Pseudomonas aeruginosa PA5187 Probable acyl-CoA dehydrogenase

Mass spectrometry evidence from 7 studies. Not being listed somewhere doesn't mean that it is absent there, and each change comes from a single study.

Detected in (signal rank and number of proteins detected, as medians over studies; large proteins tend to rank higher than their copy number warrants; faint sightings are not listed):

cultured cells [#1800 of 3500 (6 studies, 640 to 2600)]
cultured cells (Pseudomonas aeruginosa with Pseudomonas phage phiKZ) [#1900 of 3300 (1 study)]

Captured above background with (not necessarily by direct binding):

probe-labelled, biotin-enriched proteins from Pseudomonas aeruginosa PAO1 cells; heme probe IW39 vs DMSO, cells grown in minimal medium: 4.5× (n=4)
probe-labelled, biotin-enriched proteins from Pseudomonas aeruginosa PAO1 cells; heme probe IW02 vs DMSO: 2.2× (n=4)